Proteasome subunit alpha type (A0A2K5W6A0) in Macaca fascicularis

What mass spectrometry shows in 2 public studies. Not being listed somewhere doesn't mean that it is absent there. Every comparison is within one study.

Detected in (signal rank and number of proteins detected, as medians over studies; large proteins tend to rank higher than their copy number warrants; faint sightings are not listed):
• cerebral cortex [rank 870 of 5300 (1 study)]
• spinal cord [rank 1000 of 5200 (1 study)]

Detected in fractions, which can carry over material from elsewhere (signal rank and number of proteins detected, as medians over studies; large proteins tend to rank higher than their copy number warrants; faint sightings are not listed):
• cerebral cortex, synaptosomes [rank 1100 of 7900 (1 study)]